**RIN3 (Ras and Rab interactor 3), Homo sapiens**

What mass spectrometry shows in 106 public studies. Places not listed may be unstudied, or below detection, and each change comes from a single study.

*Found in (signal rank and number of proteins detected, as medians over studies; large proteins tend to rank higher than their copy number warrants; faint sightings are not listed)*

• TEX cells: no. 1400 of 6800 (1 study)
• naive T cells: no. 1600 of 5400 (1 study)
• blood platelets: no. 1400 of 3700 (2 studies, 1400 to 1500)
• memory T cells: no. 1900 of 5500 (1 study)
• iPSC-derived microglia: no. 2200 of 6700 (2 studies, 2000 to 2400)
• intermediate monocytes: no. 1800 of 4100 (1 study)
• blood neutrophils: no. 1800 of 4000 (6 studies, 1300 to 2100)
• peripheral blood mononuclear cells: no. 2300 of 6100 (4 studies, 1800 to 3500)
• neutrophils: no. 1800 of 3100 (4 studies, 1200 to 2300)
• monocytes (Homo sapiens with Zika virus): no. 1700 of 2800 (1 study)
• adipose tissue mast cells: no. 1800 of 3000 (1 study)
• monocytes: no. 1700 of 2800 (3 studies, 1600 to 2400)
• platelets: no. 2000 of 3500 (4 studies, 1300 to 2200)
• skin mast cells: no. 1800 of 2900 (1 study)
• sputum: no. 1700 of 2600 (1 study)
• monocyte-derived macrophages: no. 2600 of 5700 (4 studies, 1500 to 3800)
• bronchoalveolar lavage fluid: no. 2300 of 4600 (1 study)
• peripheral blood leukocytes: no. 2200 of 4100 (1 study)
• monocyte-derived mature dendritic cells: no. 2200 of 3900 (1 study)
• KBM-7 cells: no. 3200 of 7500 (1 study)
• regulatory T cells: no. 2000 of 3100 (1 study)
• monocyte-derived mature dendritic cells (Homo sapiens with Human alphaherpesvirus 1): no. 2300 of 3900 (1 study)
• conventional CD4+ T cells: no. 2100 of 3000 (1 study)
• mature monocyte-derived dendritic cells (Homo sapiens with human herpesvirus 1): no. 2300 of 3800 (1 study)
• mature monocyte-derived dendritic cells: no. 2400 of 3800 (1 study)
• low-density neutrophils: no. 2200 of 3200 (1 study)
• monocyte-derived mature dendritic cells (Homo sapiens with Human alphaherpesvirus 2): no. 2500 of 3900 (1 study)
• vertebra bone marrow: no. 3000 of 5400 (1 study)
• iPSC-derived macrophages: no. 3500 of 7200 (2 studies, 1700 to 5200)
• pleura: no. 3100 of 5500 (1 study)
• chronic lymphocytic leukemia cells: no. 2600 of 3800 (3 studies, 1300 to 2800)
• mesangial cells: no. 3400 of 6800 (1 study)
• CD34+ hematopoietic stem/progenitor cells: no. 3500 of 7000 (1 study)
• macrophages: no. 2700 of 3900 (1 study)
• peripheral blood leukemia cells: no. 3400 of 5600 (3 studies, 3100 to 3700)
• AML blasts: no. 3400 of 5800 (2 studies, 3000 to 3900)
• leukemic stem/progenitor cells: no. 4000 of 7800 (1 study)
• pelvis: no. 3400 of 5400 (1 study)
• KG-1 cells: no. 3600 of 6000 (1 study)
• mobilized peripheral blood CD34+ cells: no. 4300 of 8300 (1 study)
• vertebra: no. 3600 of 5700 (1 study)
• synovial membrane: no. 4000 of 7000 (1 study)
• lung: no. 4900 of 9800 (2 studies, 4600 to 5200)
• peripheral blood AML blasts: no. 3700 of 5500 (1 study)
• A549 cells (Homo sapiens with Influenza B virus): no. 3600 of 5300 (1 study)
• MV4-11 cells: no. 4600 of 8100 (2 studies, 3700 to 5500)
• HCT116 cells: no. 4400 of 7200 (3 studies, 570 to 6800)
• pelvis bone marrow: no. 3800 of 5500 (1 study)
• HUVEC: no. 4800 of 8500 (1 study)
• aortic endothelial cells: no. 4800 of 8600 (1 study)
• liver endothelial cells: no. 4900 of 8400 (1 study)
• lung endothelial cells: no. 4900 of 8500 (1 study)
• cardiac endothelial cells: no. 4900 of 8400 (1 study)
• HFFF-TERT fibroblasts (Homo sapiens with human cytomegalovirus): no. 4600 of 7300 (1 study)
• brain endothelial cells: no. 5000 of 8500 (1 study)
• mesenchymal stem cells: no. 4300 of 6300 (1 study)
• blood outgrowth endothelial cells: no. 5000 of 8300 (1 study)
• BT-549 cells: no. 4900 of 7500 (1 study)
• kidney endothelial cells: no. 5200 of 8500 (1 study)
• BT-20 cells: no. 5100 of 8100 (1 study)
• microglia: no. 4900 of 7200 (1 study)
• fibroblasts: no. 5100 of 7300 (1 study)
• pancreatic tumor: no. 5400 of 8200 (2 studies, 5200 to 5600)
• IMR-90 cells: no. 5100 of 7500 (1 study)
• fibroblasts (Homo sapiens with Murine respirovirus): no. 5100 of 7300 (1 study)
• A549 cells: no. 6100 of 9400 (2 studies, 5900 to 6300)
• ovarian tumor: no. 6100 of 8900 (1 study)
• lymphoma cell lines: no. 6200 of 9100 (1 study)
• MDA-MB-468 cells: no. 7000 of 11000 (1 study)
• LS180 cells: no. 7300 of 11000 (1 study)

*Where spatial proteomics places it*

• cytosol: NCI-H727 cells, SGBS preadipocytes
• nucleus (UniProt gives cytoplasm and cytoplasmic vesicle): U2OS cells

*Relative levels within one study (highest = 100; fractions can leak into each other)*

• pleura cancer cell lines 100, haematopoietic and lymphoid cancer cell lines 61, skin cancer cell lines 60, thyroid cancer cells 56, down to prostate cancer cell lines 16
• HCC70 cells 100, HCC1187 cells 96, BT-549 cells 89, HCC1937 cells 62, down to LCC2 cells 19
• MDA-MB-157 cells 100, SUM149PT cells 100, BT-20 cells 62, HCC1143 cells 47, down to T47D cells 17
• HCC2157 cells 100, MDA-MB-231 cells 69, BT-549 cells 68, MDA-MB-468 cells 52, down to SUM185PE cells 17
• Kupffer cells 100
• TALL-104 cells 100, BE-13 cells 50, CCRF-SB cells 47, PEER cells 44, down to NALM-6 cells 3

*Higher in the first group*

• human A549 lung carcinoma cells; cisplatin vs dimethylformamide vehicle: 1.5× (n=5)
• cultured human cells (FamC set); Torin vs DMSO: 1.5× (n=4)
• cultured human cells; FBL knockdown vs scrambled control, 96 h: 1.3× (n=3)
• embryoid bodies differentiated from human HS980 embryonic stem cells vs human HS980 embryonic stem cells; embryoid body differentiation vs undifferentiated stem cells: 2.5× (n=3)
• human HL-60 acute myeloid leukemia cells; venetoclax-azacitidine resistant subline vs parental: 1.7× (n=4)
• human HL-60 clone 15 cells; sodium butyrate (0.5 mM, 5 days) vs undifferentiated: 1.6× (n=4)
• human HL-60 clone 15 cells; sodium butyrate plus IL-5 (5 days) vs undifferentiated: 1.5× (n=4)
• human iPSC-derived endothelial cells vs human induced pluripotent stem cells; iPSC-derived endothelial cells (day 21) vs undifferentiated iPSCs: quantified only in iEC (n=3)
• human K029A melanoma cells; chronic BRAF-inhibitor resistant vs parental, both DMSO-treated: 1.5× (n=3)
• human MOLM-14 acute myeloid leukemia cells; 100 nM crenolanib vs DMSO control: 1.4× (n=3)
• monocyte-derived myeloid cells from healthy human blood donors; CAF-induced MDSC vs immature dendritic cells: 1.8× (n=3)
• in vitro differentiated human SGBS adipocytes; 10 µM TBBPA vs DMSO (8 days): 2× (n=4)
• in vitro differentiated human SGBS adipocytes; 10 µM TCBPA vs DMSO (8 days): 1.6× (n=4)
• sonicate fluid from arthroplasty components removed at revision surgery from people; periprosthetic joint infection vs non-infectious arthroplasty failure: 1.6× (n=24)

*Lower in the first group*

• primary B cells isolated from human peripheral blood and cultured; EBV infection (4 days) vs uninfected: 1.4× (n=3)
• primary B cells isolated from human peripheral blood and cultured; EBV infection (7 days) vs uninfected: 1.4× (n=3)
• primary B cells isolated from human peripheral blood and cultured; EBV infection (14 days) vs uninfected: 1.7× (n=3)
• primary B cells isolated from human peripheral blood and cultured; EBV infection (28 days) vs uninfected: 2.3× (n=3)
• primary chronic lymphocytic leukemia B cells from peripheral blood of patients, cultured ex vivo; 96 h after BCR stimulation vs before stimulation: 3× (n=6)
• FACS-sorted erythroid cells from in vitro differentiation of human CD34+ hematopoietic stem and progenitor cells; polychromatophilic stage vs late basophilic stage: 2.4× (n=4)
• human HCC827 lung adenocarcinoma cells; gefitinib-resistant HCC827/GR vs parental HCC827: 21× (n=3)
• human induced pluripotent stem cells 201B7 vs human dermal fibroblasts HDF1388 in culture; iPSC 201B7 vs parental dermal fibroblasts: quantified only in Fibroblasts (n=3)
• monocyte-derived myeloid cells from healthy human blood donors vs monocytes from healthy human blood donors; M1 macrophages vs monocytes: 4.8× (n=3)
• monocyte-derived myeloid cells from healthy human blood donors vs monocytes from healthy human blood donors; M2 macrophages vs monocytes: 4.5× (n=3)
• IL-2 expanded human MAIT cells isolated from blood and cultured; stimulation (anti-CD3/CD28, IL-12, IL-18, 18 h) vs IL-2 only: 1.6× (n=4)
• human NCI-H660 cells; compound T (48 h) vs DMSO: 1.9× (n=3)
• human PANC-1 pancreatic cancer cells; RMC-7977 (168 h) vs DMSO: 2.3× (n=3)

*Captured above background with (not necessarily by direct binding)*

• human NCI-H69 small cell lung cancer cells; EZH2 ProtA-TurboID vs IgG control, after DMSO: 3.1× (n=3)

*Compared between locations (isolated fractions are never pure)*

• Homo sapiens CD4+ T cells; nucleus vs cytosol, resting cells: 3.9× lower (n=3)
• Homo sapiens CD4+ T cells; membrane/organelle fraction vs cytosol, resting cells: 2.1× lower (n=3)

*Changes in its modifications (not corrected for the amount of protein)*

• S524 phosphorylation (Q8TB24): human HaCaT cells; 10% serum (10 min) vs untreated: 18× lower (n=4)
• S850 phosphorylation (Q8TB24): human cardiac myocytes (HCM) in culture; 10% serum (10 min) vs untreated: 4.3× higher (n=4)
• S872 phosphorylation (Q8TB24): washed blood platelets from healthy adult volunteers; CRP-XL (10 µg/ml, 5 min) vs resting: 1.9× higher (n=5)